**Oryza sativa LOC_Os03g38260 – Ribosomal protein L19**

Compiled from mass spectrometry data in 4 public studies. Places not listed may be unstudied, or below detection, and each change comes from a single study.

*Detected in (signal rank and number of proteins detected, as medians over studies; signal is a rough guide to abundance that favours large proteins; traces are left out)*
• leaf (Oryza sativa with Magnaporthe oryzae) — no. 430 of 2300 (1 study)
• leaf — no. 910 of 4500 (2 studies, 450 to 1400)
• anther — no. 940 of 1700 (1 study)
• cultured cells — no. 1200 of 1900 (1 study)